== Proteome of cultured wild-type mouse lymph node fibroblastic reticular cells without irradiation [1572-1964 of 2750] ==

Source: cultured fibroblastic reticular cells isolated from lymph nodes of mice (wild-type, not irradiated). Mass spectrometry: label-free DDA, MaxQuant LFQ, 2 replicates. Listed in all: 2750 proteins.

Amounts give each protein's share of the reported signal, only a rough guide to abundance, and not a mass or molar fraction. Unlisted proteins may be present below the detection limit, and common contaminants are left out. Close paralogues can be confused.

  Rheb – GTP-binding protein Rheb — 38 ppm
  Lactb2 – Endoribonuclease LACTB2 — 38 ppm
  Tmem165 – Putative divalent cation/proton antiporter TMEM165 — 38 ppm, detected in 1 of 2
  Abhd5 – 1-acylglycerol-3-phosphate O-acyltransferase ABHD5 — 38 ppm, detected in 1 of 2
  Clptm1l – Lipid scramblase CLPTM1L — 38 ppm
  Ccar1 – Cell division cycle and apoptosis regulator protein 1 — 38 ppm
  Pkd2 – Polycystin-2 — 38 ppm
  Odr4 – Protein odr-4 homolog — 38 ppm
  Psme1 – Proteasome activator complex subunit 1 — 38 ppm
  Mgat1 – Alpha-1,3-mannosyl-glycoprotein 2-beta-N-acetylglucosaminyltransferase — 38 ppm
  Ptcd3 – Small ribosomal subunit protein mS39 — 38 ppm
  Rasa3 – Ras GTPase-activating protein 3 — 38 ppm
  Mtrex – Exosome RNA helicase MTR4 — 37 ppm
  Oxsr1 – Serine/threonine-protein kinase OSR1 — 37 ppm
  Hars2 – Histidine--tRNA ligase, mitochondrial — 37 ppm
  Slc7a2 – Cationic amino acid transporter 2 — 37 ppm, detected in 1 of 2
  Tmem63a – Mechanosensitive cation channel TMEM63A — 37 ppm
  Ppp2r5c – Serine/threonine-protein phosphatase 2A 56 kDa regulatory subunit gamma isoform — 37 ppm
  Cd302 – CD302 antigen — 37 ppm
  F11r – Junctional adhesion molecule A — 37 ppm, detected in 1 of 2
  Pak2 – Serine/threonine-protein kinase PAK 2 — 37 ppm
  Slc25a13 – Electrogenic aspartate/glutamate antiporter SLC25A13, mitochondrial — 37 ppm, detected in 1 of 2
  Slc7a1 – High affinity cationic amino acid transporter 1 — 37 ppm, detected in 1 of 2
  Hdhd2 – Haloacid dehalogenase-like hydrolase domain-containing protein 2 — 37 ppm
  Emc4 – ER membrane protein complex subunit 4 — 37 ppm
  Trpv2 – Transient receptor potential cation channel subfamily V member 2 — 37 ppm
  Klc1 – Kinesin light chain 1 — 36 ppm
  Mcm3 – DNA replication licensing factor MCM3 — 36 ppm
  Vps35l – VPS35 endosomal protein-sorting factor-like — 36 ppm
  Nrp2 – Neuropilin-2 — 36 ppm
  Pdlim2 – PDZ and LIM domain protein 2 — 36 ppm, detected in 1 of 2
  Slc27a4 – Long-chain fatty acid transport protein 4 — 36 ppm
  Nceh1 – Neutral cholesterol ester hydrolase 1 — 36 ppm
  Gsr – Glutathione reductase, mitochondrial — 36 ppm
  Chd4 – Chromodomain-helicase-DNA-binding protein 4 — 36 ppm
  Loxl2 – Lysyl oxidase homolog 2 — 36 ppm, detected in 1 of 2
  Uba2 – SUMO-activating enzyme subunit 2 — 36 ppm
  Tmem167a – Protein kish-A — 36 ppm
  Cbr3 – Carbonyl reductase [NADPH] 3 — 36 ppm
  Atp5mk – ATP synthase F(0) complex subunit k, mitochondrial — 36 ppm
  Dnajc5 – DnaJ homolog subfamily C member 5 — 35 ppm
  Ncaph – Condensin complex subunit 2 — 35 ppm, detected in 1 of 2
  Map1s – Microtubule-associated protein 1S — 35 ppm
  Dnajc11 – DnaJ homolog subfamily C member 11 — 35 ppm
  Mrps30 – Large ribosomal subunit protein mL65 — 35 ppm
  Mgat2 – Alpha-1,6-mannosyl-glycoprotein 2-beta-N-acetylglucosaminyltransferase — 35 ppm
  Srsf10 – Serine/arginine-rich splicing factor 10 — 35 ppm
  Usp39 – Ubiquitin carboxyl-terminal hydrolase 39 — 35 ppm
  Pros1 – Vitamin K-dependent protein S — 35 ppm
  Ctsh – Pro-cathepsin H — 35 ppm, detected in 1 of 2
  Sptlc1 – Serine palmitoyltransferase 1 — 35 ppm
  Cask – Peripheral plasma membrane protein CASK — 35 ppm
  Pdk3 – [Pyruvate dehydrogenase (acetyl-transferring)] kinase isozyme 3, mitochondrial — 35 ppm
  Agpat2 – 1-acyl-sn-glycerol-3-phosphate acyltransferase beta — 35 ppm, detected in 1 of 2
  Cast – Calpastatin — 35 ppm, detected in 1 of 2
  Lipe – Hormone-sensitive lipase — 34 ppm, detected in 1 of 2
  Slc66a3 – Solute carrier family 66 member 3 — 34 ppm
  Vps4b – Vacuolar protein sorting-associated protein 4B — 34 ppm
  Lrrc47 – Leucine-rich repeat-containing protein 47 — 34 ppm
  Crat – Carnitine O-acetyltransferase — 34 ppm
  Dbt – Lipoamide acyltransferase component of branched-chain alpha-keto acid dehydrogenase complex, mitochondrial — 34 ppm
  Hcfc1 – Host cell factor 1 — 34 ppm
  Dap3 – Small ribosomal subunit protein mS29 — 34 ppm
  Rad23b – UV excision repair protein RAD23 homolog B — 34 ppm, detected in 1 of 2
  Bphl – Serine hydrolase BPHL — 34 ppm
  Rhot1 – Mitochondrial Rho GTPase 1 — 34 ppm
  Spg21 – Maspardin — 34 ppm
  Plxna1 – Plexin-A1 — 34 ppm
  Mical1 – [F-actin]-monooxygenase MICAL1 — 34 ppm
  Fis1 – Mitochondrial fission 1 protein — 34 ppm
  Sh3glb1 – Endophilin-B1 — 34 ppm, detected in 1 of 2
  Tubb3 – Tubulin beta-3 chain — 34 ppm
  Snx6 – Sorting nexin-6 — 34 ppm
  Aprt – Adenine phosphoribosyltransferase — 34 ppm
  Ccn3 – CCN family member 3 — 34 ppm, detected in 1 of 2
  Gpam – Glycerol-3-phosphate acyltransferase 1, mitochondrial — 33 ppm
  Manba – Beta-mannosidase — 33 ppm, detected in 1 of 2
  Minpp1 – Multiple inositol polyphosphate phosphatase 1 — 33 ppm
  Tulp3 – Tubby-related protein 3 — 33 ppm
  Ehd4 – EH domain-containing protein 4 — 33 ppm
  Zfr – Zinc finger RNA-binding protein — 33 ppm
  Ccar2 – Cell cycle and apoptosis regulator protein 2 — 33 ppm
  Mccc2 – Methylcrotonoyl-CoA carboxylase beta chain, mitochondrial — 33 ppm
  Pspc1 – Paraspeckle component 1 — 33 ppm, detected in 1 of 2
  Ptprs – Receptor-type tyrosine-protein phosphatase S — 33 ppm, detected in 1 of 2
  Myo7a – Unconventional myosin-VIIa — 33 ppm, detected in 1 of 2
  Ndufs8 – NADH dehydrogenase [ubiquinone] iron-sulfur protein 8, mitochondrial — 33 ppm
  Gpaa1 – GPI-anchor transamidase component GPAA1 — 33 ppm
  Sidt2 – SID1 transmembrane family member 2 — 33 ppm
  Loxl3 – Lysyl oxidase homolog 3 — 33 ppm
  Agpat4 – 1-acyl-sn-glycerol-3-phosphate acyltransferase delta — 33 ppm
  Nans – N-acetylneuraminate-9-phosphate synthase — 33 ppm, detected in 1 of 2
  Armcx3 – Armadillo repeat-containing X-linked protein 3 — 33 ppm
  Actbl2 – Beta-actin-like protein 2 — 33 ppm, detected in 1 of 2
  Ece1 – Endothelin-converting enzyme 1 — 33 ppm
  Slc25a17 – Peroxisomal membrane protein PMP34 — 33 ppm
  Emb – Embigin — 32 ppm, detected in 1 of 2
  Stx8 – Syntaxin-8 — 32 ppm
  Cpsf3 – Cleavage and polyadenylation specificity factor subunit 3 — 32 ppm
  Ptpn9 – Tyrosine-protein phosphatase non-receptor type 9 — 32 ppm
  Tnpo3 – Transportin-3 — 32 ppm
  Ptpn23 – Tyrosine-protein phosphatase non-receptor type 23 — 32 ppm
  Glt8d1 – Glycosyltransferase 8 domain-containing protein 1 — 32 ppm, detected in 1 of 2
  Sccpdh – Saccharopine dehydrogenase-like oxidoreductase — 32 ppm
  Blvra – Biliverdin reductase A — 32 ppm
  Tmem120a – Transmembrane protein 120A — 32 ppm
  Mob1a/Mob1b – MOB kinase activator 1A — 32 ppm
  Nup133 – Nuclear pore complex protein Nup133 — 32 ppm
  Cnot1 – CCR4-NOT transcription complex subunit 1 — 32 ppm
  Acox3 – Peroxisomal acyl-coenzyme A oxidase 3 — 32 ppm
  Stxbp3 – Syntaxin-binding protein 3 — 32 ppm
  Mon2 – Protein MON2 homolog — 32 ppm
  Sardh – Sarcosine dehydrogenase, mitochondrial — 32 ppm
  Xpo5 – Exportin-5 — 32 ppm
  Pds5b – Sister chromatid cohesion protein PDS5 homolog B — 32 ppm
  Dbnl – Drebrin-like protein — 32 ppm
  Lgmn – Legumain — 32 ppm, detected in 1 of 2
  Ddx46 – Probable ATP-dependent RNA helicase DDX46 — 32 ppm
  Clta – Clathrin light chain A — 32 ppm
  Mrps27 – Small ribosomal subunit protein mS27 — 31 ppm
  Mtnd4 – NADH-ubiquinone oxidoreductase chain 4 — 31 ppm
  Egfr – Epidermal growth factor receptor — 31 ppm
  Tpd52l2 – Tumor protein D54 — 31 ppm, detected in 1 of 2
  Rab35 – Ras-related protein Rab-35 — 31 ppm
  Slc12a9 – Solute carrier family 12 member 9 — 31 ppm, detected in 1 of 2
  Slc11a2 – Natural resistance-associated macrophage protein 2 — 31 ppm
  Mecr – Enoyl-[acyl-carrier-protein] reductase, mitochondrial — 31 ppm
  Pdxk – Pyridoxal kinase — 31 ppm
  Sar1b – Small COPII coat GTPase SAR1B — 31 ppm
  Mta2 – Metastasis-associated protein MTA2 — 31 ppm, detected in 1 of 2
  Actl6a – Actin-like protein 6A — 31 ppm, detected in 1 of 2
  Gda – Guanine deaminase — 30 ppm, detected in 1 of 2
  Snx1 – Sorting nexin-1 — 30 ppm, detected in 1 of 2
  Ap3d1 – AP-3 complex subunit delta-1 — 30 ppm
  Cdc42bpb – Serine/threonine-protein kinase MRCK beta — 30 ppm
  Trim47 – E3 ubiquitin-protein ligase TRIM47 — 30 ppm
  Ppp1r7 – Protein phosphatase 1 regulatory subunit 7 — 30 ppm
  Swap70 – Switch-associated protein 70 — 30 ppm
  Mrps22 – Small ribosomal subunit protein mS22 — 30 ppm
  Mrpl37 – Large ribosomal subunit protein mL37 — 30 ppm
  Nagk – N-acetyl-D-glucosamine kinase — 30 ppm
  Fam3c – Protein FAM3C — 30 ppm, detected in 1 of 2
  Gpr39 – G-protein coupled receptor 39 — 30 ppm, detected in 1 of 2
  Svil – Supervillin — 30 ppm
  Nup107 – Nuclear pore complex protein Nup107 — 30 ppm
  Vamp7 – Vesicle-associated membrane protein 7 — 30 ppm
  Umps – Uridine 5'-monophosphate synthase — 30 ppm
  Arap1 – Arf-GAP with Rho-GAP domain, ANK repeat and PH domain-containing protein 1 — 30 ppm
  Dctn4 – Dynactin subunit 4 — 30 ppm
  Snrpb2 – U2 small nuclear ribonucleoprotein B'' — 30 ppm
  Lnpk – Endoplasmic reticulum junction formation protein lunapark — 30 ppm, detected in 1 of 2
  Sec23b – Protein transport protein Sec23B — 30 ppm
  Sdf2 – Stromal cell-derived factor 2 — 30 ppm, detected in 1 of 2
  Tmlhe – Trimethyllysine dioxygenase, mitochondrial — 30 ppm
  Abhd16a – Phosphatidylserine lipase ABHD16A — 30 ppm
  Ubqln2 – Ubiquilin-2 — 30 ppm, detected in 1 of 2
  Seh1l – Nucleoporin SEH1 — 30 ppm
  Gstm5 – Glutathione S-transferase Mu 5 — 30 ppm
  Emc8 – ER membrane protein complex subunit 8 — 30 ppm
  Alg5 – Dolichyl-phosphate beta-glucosyltransferase — 30 ppm
  Ints3 – Integrator complex subunit 3 — 29 ppm
  Tmem214 – Transmembrane protein 214 — 29 ppm, detected in 1 of 2
  Q91V76 – Ester hydrolase C11orf54 homolog — 29 ppm, detected in 1 of 2
  Poldip3 – Polymerase delta-interacting protein 3 — 29 ppm
  Ctnna2 – Catenin alpha-2 — 29 ppm
  Acox1 – Peroxisomal acyl-coenzyme A oxidase 1 — 29 ppm
  Lrrn4cl – LRRN4 C-terminal-like protein — 29 ppm, detected in 1 of 2
  Ssbp1 – Single-stranded DNA-binding protein, mitochondrial — 29 ppm, detected in 1 of 2
  Cdc23 – Cell division cycle protein 23 homolog — 29 ppm
  Sorbs3 – Vinexin — 29 ppm
  Steap2 – Metalloreductase STEAP2 — 29 ppm
  Hacd2 – Very-long-chain (3R)-3-hydroxyacyl-CoA dehydratase 2 — 29 ppm
  Igsf8 – Immunoglobulin superfamily member 8 — 29 ppm, detected in 1 of 2
  Hccs – Holocytochrome c-type synthase — 29 ppm
  Cox7a2 – Cytochrome c oxidase subunit 7A2, mitochondrial — 29 ppm, detected in 1 of 2
  Smpd4 – Sphingomyelin phosphodiesterase 4 — 29 ppm
  Tsg101 – Tumor susceptibility gene 101 protein — 29 ppm
  Micu2 – Calcium uptake protein 2, mitochondrial — 29 ppm
  Ociad1 – OCIA domain-containing protein 1 — 29 ppm
  Nup37 – Nucleoporin Nup37 — 28 ppm
  Gmppa – Mannose-1-phosphate guanylyltransferase regulatory subunit alpha — 28 ppm, detected in 1 of 2
  Tmed5 – Transmembrane emp24 domain-containing protein 5 — 28 ppm, detected in 1 of 2
  Thoc5 – THO complex subunit 5 homolog — 28 ppm
  Cul5 – Cullin-5 — 28 ppm
  Axl – Tyrosine-protein kinase receptor UFO — 28 ppm, detected in 1 of 2
  Mtx1 – Metaxin-1 — 28 ppm
  Dclk1 – Serine/threonine-protein kinase DCLK1 — 28 ppm
  Zfpl1 – Zinc finger protein-like 1 — 28 ppm
  Sord – Sorbitol dehydrogenase — 28 ppm, detected in 1 of 2
  Fundc2 – FUN14 domain-containing protein 2 — 28 ppm
  Aco1 – Cytoplasmic aconitate hydratase — 28 ppm
  Polr2b – DNA-directed RNA polymerase II subunit RPB2 — 28 ppm
  Oxr1 – Oxidation resistance protein 1 — 28 ppm, detected in 1 of 2
  Ppa2 – Inorganic pyrophosphatase 2, mitochondrial — 28 ppm
  Serinc3 – Serine incorporator 3 — 28 ppm, detected in 1 of 2
  Eif2b4 – Translation initiation factor eIF2B subunit delta — 27 ppm
  Crk – Adapter molecule crk — 27 ppm, detected in 1 of 2
  Gpx8 – Probable glutathione peroxidase 8 — 27 ppm, detected in 1 of 2
  Nt5c – 5'(3')-deoxyribonucleotidase, cytosolic type — 27 ppm, detected in 1 of 2
  Pml – Protein PML — 27 ppm
  Thoc2 – THO complex subunit 2 — 27 ppm
  B3glct – Beta-1,3-glucosyltransferase — 27 ppm
  Ubap2l – Ubiquitin-associated protein 2-like — 27 ppm
  Lama5 – Laminin subunit alpha-5 — 27 ppm, detected in 1 of 2
  H2ac20/Hist2h2aa1 – Histone H2A type 2-C — 27 ppm, detected in 1 of 2
  Thop1 – Thimet oligopeptidase — 27 ppm
  Ndufb5 – NADH dehydrogenase [ubiquinone] 1 beta subcomplex subunit 5, mitochondrial — 27 ppm, detected in 1 of 2
  Dhrs7b – Dehydrogenase/reductase SDR family member 7B — 27 ppm
  Nxn – Nucleoredoxin — 27 ppm
  Tbc1d17 – TBC1 domain family member 17 — 27 ppm
  Ctps2 – CTP synthase 2 — 27 ppm
  Vps26b – Vacuolar protein sorting-associated protein 26B — 27 ppm, detected in 1 of 2
  Tmx2 – Thioredoxin-related transmembrane protein 2 — 27 ppm
  Vkorc1l1 – Vitamin K epoxide reductase complex subunit 1-like protein 1 — 27 ppm
  F2r – Proteinase-activated receptor 1 — 27 ppm, detected in 1 of 2
  Slc25a20 – Mitochondrial carnitine/acylcarnitine carrier protein — 27 ppm
  Yars2 – Tyrosine--tRNA ligase, mitochondrial — 27 ppm
  Piezo1 – Piezo-type mechanosensitive ion channel component 1 — 27 ppm
  Cdipt – CDP-diacylglycerol--inositol 3-phosphatidyltransferase — 27 ppm
  Pgm2 – Phosphopentomutase — 27 ppm
  Ssr3 – Translocon-associated protein subunit gamma — 27 ppm, detected in 1 of 2
  Xpot – Exportin-T — 27 ppm
  Tmed1 – Transmembrane emp24 domain-containing protein 1 — 27 ppm
  Rab23 – Ras-related protein Rab-23 — 27 ppm
  Slco2a1 – Solute carrier organic anion transporter family member 2A1 — 27 ppm, detected in 1 of 2
  Exoc4 – Exocyst complex component 4 — 27 ppm
  Luc7l2 – Putative RNA-binding protein Luc7-like 2 — 26 ppm
  Mrpl4 – Large ribosomal subunit protein uL4m — 26 ppm
  Tmem19 – Transmembrane protein 19 — 26 ppm
  Cnbp – CCHC-type zinc finger nucleic acid binding protein — 26 ppm, detected in 1 of 2
  Ube2v1/Ube2v2 – Ubiquitin-conjugating enzyme E2 variant 1 — 26 ppm, detected in 1 of 2
  Tmem256 – Transmembrane protein 256 — 26 ppm, detected in 1 of 2
  Sephs1 – Selenide, water dikinase 1 — 26 ppm
  Srrm2 – Serine/arginine repetitive matrix protein 2 — 26 ppm, detected in 1 of 2
  Tbl1x/Tbl1xr1 – F-box-like/WD repeat-containing protein TBL1X — 26 ppm
  Mat2b – Methionine adenosyltransferase 2 subunit beta — 26 ppm
  Zdhhc20 – Palmitoyltransferase ZDHHC20 — 26 ppm, detected in 1 of 2
  Atp6ap2 – Renin receptor — 26 ppm
  Wfs1 – Wolframin — 26 ppm
  Zw10 – Centromere/kinetochore protein zw10 homolog — 26 ppm
  Spryd4 – SPRY domain-containing protein 4 — 26 ppm
  Smarcc2 – SWI/SNF complex subunit SMARCC2 — 26 ppm
  Mrps2 – Small ribosomal subunit protein uS2m — 26 ppm
  Rock2 – Rho-associated protein kinase 2 — 26 ppm, detected in 1 of 2
  Pgp – Glycerol-3-phosphate phosphatase — 26 ppm, detected in 1 of 2
  Fdft1 – Squalene synthase — 26 ppm
  Gmps – GMP synthase [glutamine-hydrolyzing] — 26 ppm, detected in 1 of 2
  Gstt1 – Glutathione S-transferase theta-1 — 26 ppm, detected in 1 of 2
  Rps15 – Small ribosomal subunit protein uS19 — 25 ppm
  Snx4 – Sorting nexin-4 — 25 ppm
  Stk24/Stk25/Stk26 – Serine/threonine-protein kinase 24 — 25 ppm
  Gmppb – Mannose-1-phosphate guanylyltransferase catalytic subunit beta — 25 ppm, detected in 1 of 2
  Sf3b4 – Splicing factor 3B subunit 4 — 25 ppm
  Dnajb4 – DnaJ homolog subfamily B member 4 — 25 ppm
  Hs2st1 – Heparan sulfate 2-O-sulfotransferase 1 — 25 ppm, detected in 1 of 2
  Slc43a3 – Equilibrative nucleobase transporter 1 — 25 ppm
  Fut11 – GDP-fucose protein O-fucosyltransferase 4 — 25 ppm
  Rab3gap2 – Rab3 GTPase-activating protein non-catalytic subunit — 25 ppm
  Ankfy1 – Rabankyrin-5 — 25 ppm
  Ncbp1 – Nuclear cap-binding protein subunit 1 — 25 ppm
  Pip4p2 – Type 2 phosphatidylinositol 4,5-bisphosphate 4-phosphatase — 25 ppm, detected in 1 of 2
  Nfix – Nuclear factor 1 X-type — 25 ppm, detected in 1 of 2
  Lmf1 – Lipase maturation factor 1 — 25 ppm
  Slc35b2 – Adenosine 3'-phospho 5'-phosphosulfate transporter 1 — 25 ppm, detected in 1 of 2
  Elmo2 – Engulfment and cell motility protein 2 — 25 ppm
  Ifi204 – Interferon-activable protein 204 — 25 ppm, detected in 1 of 2
  Csk – Tyrosine-protein kinase CSK — 25 ppm
  Atad1 – Outer mitochondrial transmembrane helix translocase — 25 ppm
  Antxr2 – Anthrax toxin receptor 2 — 25 ppm
  Snrpe – Small nuclear ribonucleoprotein E — 25 ppm, detected in 1 of 2
  Sh3bgrl – Adapter Sh3bgrl — 25 ppm
  Dguok – Deoxyguanosine kinase, mitochondrial — 25 ppm
  Gga1 – ADP-ribosylation factor-binding protein GGA1 — 25 ppm
  Stam2 – Signal transducing adapter molecule 2 — 24 ppm
  Dock1 – Dedicator of cytokinesis protein 1 — 24 ppm
  Prelp – Prolargin — 24 ppm, detected in 1 of 2
  Magoh/Magohb – Protein mago nashi homolog — 24 ppm, detected in 1 of 2
  Ppp6c – Serine/threonine-protein phosphatase 6 catalytic subunit — 24 ppm
  Mcm2 – DNA replication licensing factor MCM2 — 24 ppm
  Cox6b1 – Cytochrome c oxidase subunit 6B1 — 24 ppm, detected in 1 of 2
  Nid2 – Nidogen-2 — 24 ppm, detected in 1 of 2
  Impa1 – Inositol monophosphatase 1 — 24 ppm, detected in 1 of 2
  Itsn1 – Intersectin-1 — 24 ppm, detected in 1 of 2
  Sec24a – Protein transport protein Sec24A — 24 ppm, detected in 1 of 2
  Cyrib – CYFIP-related Rac1 interactor B — 24 ppm
  Nutf2 – Nuclear transport factor 2 — 24 ppm, detected in 1 of 2
  Gas1 – Growth arrest-specific protein 1 — 24 ppm
  Micu1 – Calcium uptake protein 1, mitochondrial — 24 ppm
  Mia3 – Transport and Golgi organization protein 1 homolog — 24 ppm, detected in 1 of 2
  Src – Proto-oncogene tyrosine-protein kinase Src — 24 ppm
  Bsg – Basigin — 24 ppm
  Ube2j1 – Ubiquitin-conjugating enzyme E2 J1 — 24 ppm
  Tor1aip2 – Torsin-1A-interacting protein 2 — 24 ppm, detected in 1 of 2
  Dock7 – Dedicator of cytokinesis protein 7 — 24 ppm
  Osmr – Oncostatin-M-specific receptor subunit beta — 24 ppm
  Alg10b – Dol-P-Glc:Glc(2)Man(9)GlcNAc(2)-PP-Dol alpha-1,2-glucosyltransferase — 24 ppm
  Nnmt – Nicotinamide N-methyltransferase — 24 ppm, detected in 1 of 2
  Gclm – Glutamate--cysteine ligase regulatory subunit — 24 ppm, detected in 1 of 2
  Setd3 – Actin-histidine N-methyltransferase — 24 ppm
  Prkg1 – cGMP-dependent protein kinase 1 — 24 ppm, detected in 1 of 2
  Tnc – Tenascin — 24 ppm, detected in 1 of 2
  H2-K1/H2-D1 – H-2 class I histocompatibility antigen, K-B alpha chain — 24 ppm, detected in 1 of 2
  Dpp9 – Dipeptidyl peptidase 9 — 23 ppm
  Lemd2 – LEM domain-containing protein 2 — 23 ppm, detected in 1 of 2
  Htra2 – Serine protease HTRA2, mitochondrial — 23 ppm, detected in 1 of 2
  Mvk – Mevalonate kinase — 23 ppm
  Crot – Peroxisomal carnitine O-octanoyltransferase — 23 ppm
  Epdr1 – Mammalian ependymin-related protein 1 — 23 ppm, detected in 1 of 2
  Tbc1d2b – TBC1 domain family member 2B — 23 ppm
  Eef1e1 – Eukaryotic translation elongation factor 1 epsilon-1 — 23 ppm
  Prpf31 – U4/U6 small nuclear ribonucleoprotein Prp31 — 23 ppm
  Trnt1 – CCA tRNA nucleotidyltransferase 1, mitochondrial — 23 ppm
  Naa15 – N-alpha-acetyltransferase 15, NatA auxiliary subunit — 23 ppm, detected in 1 of 2
  Nup160 – Nuclear pore complex protein Nup160 — 23 ppm
  Drg2 – Developmentally-regulated GTP-binding protein 2 — 23 ppm
  Map1a – Microtubule-associated protein 1A — 23 ppm, detected in 1 of 2
  Vps16 – Vacuolar protein sorting-associated protein 16 homolog — 23 ppm
  Tjp2 – Tight junction protein 2 — 23 ppm, detected in 1 of 2
  Aldh1l1 – Cytosolic 10-formyltetrahydrofolate dehydrogenase — 23 ppm, detected in 1 of 2
  Mrps34 – Small ribosomal subunit protein mS34 — 23 ppm
  Eif2ak2 – Interferon-induced, double-stranded RNA-activated protein kinase — 23 ppm
  Alad – Delta-aminolevulinic acid dehydratase — 23 ppm, detected in 1 of 2
  Itpr3 – Inositol 1,4,5-trisphosphate-gated calcium channel ITPR3 — 23 ppm
  Pdcd11 – Protein RRP5 homolog — 23 ppm
  Gnl1 – Guanine nucleotide-binding protein-like 1 — 23 ppm
  Fkbp14 – Peptidyl-prolyl cis-trans isomerase FKBP14 — 23 ppm
  Copz1 – Coatomer subunit zeta-1 — 23 ppm, detected in 1 of 2
  Metap2 – Methionine aminopeptidase 2 — 23 ppm, detected in 1 of 2
  Ccdc22 – Coiled-coil domain-containing protein 22 — 23 ppm
  Nqo2 – Ribosyldihydronicotinamide dehydrogenase [quinone] — 23 ppm, detected in 1 of 2
  Mob4 – MOB-like protein phocein — 23 ppm
  Fstl1 – Follistatin-related protein 1 — 22 ppm, detected in 1 of 2
  Arl2 – ADP-ribosylation factor-like protein 2 — 22 ppm
  Arfgef2 – Brefeldin A-inhibited guanine nucleotide-exchange protein 2 — 22 ppm
  Nisch – Nischarin — 22 ppm
  Stx4 – Syntaxin-4 — 22 ppm, detected in 1 of 2
  Abhd14b – Putative protein-lysine deacylase ABHD14B — 22 ppm
  Parp1 – Poly [ADP-ribose] polymerase 1 — 22 ppm, detected in 1 of 2
  Steap1 – STEAP1 protein — 22 ppm, detected in 1 of 2
  Hdgf – Hepatoma-derived growth factor — 22 ppm, detected in 1 of 2
  Tmem126a – Transmembrane protein 126A — 22 ppm
  Fam98a – Protein FAM98A — 22 ppm, detected in 1 of 2
  Nit1 – Deaminated glutathione amidase — 22 ppm
  Skic8 – Superkiller complex protein 8 — 22 ppm
  Tomm22 – Mitochondrial import receptor subunit TOM22 homolog — 22 ppm
  Cnpy4 – Protein canopy homolog 4 — 22 ppm
  Gnpda1 – Glucosamine-6-phosphate deaminase 1 — 22 ppm, detected in 1 of 2
  Ecm1 – Extracellular matrix protein 1 — 22 ppm, detected in 1 of 2
  Csgalnact1 – Chondroitin sulfate N-acetylgalactosaminyltransferase 1 — 22 ppm, detected in 1 of 2
  Eif3j1/Eif3j2 – Eukaryotic translation initiation factor 3 subunit J-A — 22 ppm
  Lrrc32 – Transforming growth factor beta activator LRRC32 — 22 ppm
  Mrpl39 – Large ribosomal subunit protein mL39 — 22 ppm
  Nat10 – RNA cytidine acetyltransferase — 22 ppm
  Hsdl2 – Hydroxysteroid dehydrogenase-like protein 2 — 22 ppm
  Cd248 – Endosialin — 22 ppm
  Rab3gap1 – Rab3 GTPase-activating protein catalytic subunit — 22 ppm
  Dek – Protein DEK — 22 ppm, detected in 1 of 2
  Ckap5 – Cytoskeleton-associated protein 5 — 22 ppm
  Abhd11 – sn-1-specific diacylglycerol lipase ABHD11 — 22 ppm
  Osbpl8 – Oxysterol-binding protein-related protein 8 — 22 ppm
  Vps26c – Vacuolar protein sorting-associated protein 26C — 22 ppm
  Myo10 – Unconventional myosin-X — 22 ppm, detected in 1 of 2
  Armc10 – Armadillo repeat-containing protein 10 — 22 ppm, detected in 1 of 2
  Ttyh2 – Protein tweety homolog 2 — 22 ppm, detected in 1 of 2
  RO60 – RNA-binding protein Ro60 — 22 ppm
  Pla2g4a – Cytosolic phospholipase A2 — 21 ppm, detected in 1 of 2
  Dis3 – Exosome complex exonuclease RRP44 — 21 ppm
  Ube2i – SUMO-conjugating enzyme UBC9 — 21 ppm, detected in 1 of 2
  Pmm2 – Phosphomannomutase 2 — 21 ppm, detected in 1 of 2
  Bag2 – BAG family molecular chaperone regulator 2 — 21 ppm, detected in 1 of 2
  Tnpo2 – Transportin-2 — 21 ppm
  Kpna6 – Importin subunit alpha-7 — 21 ppm
  Elp3 – Elongator complex protein 3 — 21 ppm
  Znf207 – BUB3-interacting and GLEBS motif-containing protein ZNF207 — 21 ppm, detected in 1 of 2
  Tbcd – Tubulin-specific chaperone D — 21 ppm
  Clint1 – Clathrin interactor 1 — 21 ppm
  Cul4b – Cullin-4B — 21 ppm
  Arhgdib – Rho GDP-dissociation inhibitor 2 — 21 ppm, detected in 1 of 2
  Pno1 – RNA-binding protein PNO1 — 21 ppm, detected in 1 of 2
  Unc5b – Netrin receptor UNC5B — 21 ppm, detected in 1 of 2
  Eps8 – Epidermal growth factor receptor kinase substrate 8 — 21 ppm, detected in 1 of 2
  Csnk1a1 – Casein kinase I isoform alpha — 21 ppm
  Pitpnb – Phosphatidylinositol transfer protein beta isoform — 21 ppm, detected in 1 of 2
  Ndufa5 – NADH dehydrogenase [ubiquinone] 1 alpha subcomplex subunit 5 — 21 ppm, detected in 1 of 2
  Hmga2 – High mobility group protein HMGI-C — 21 ppm, detected in 1 of 2
  Pxn – Paxillin — 21 ppm, detected in 1 of 2
  Dcaf8 – DDB1- and CUL4-associated factor 8 — 21 ppm, detected in 1 of 2
  Cstf3 – Cleavage stimulation factor subunit 3 — 21 ppm
  Myl9 – Myosin regulatory light polypeptide 9 — 21 ppm, detected in 1 of 2
  Arf5 – ADP-ribosylation factor 5 — 21 ppm, detected in 1 of 2
  Adam10 – Disintegrin and metalloproteinase domain-containing protein 10 — 21 ppm, detected in 1 of 2
  Eno3 – Beta-enolase — 21 ppm, detected in 1 of 2
  Uba6 – Ubiquitin-like modifier-activating enzyme 6 — 20 ppm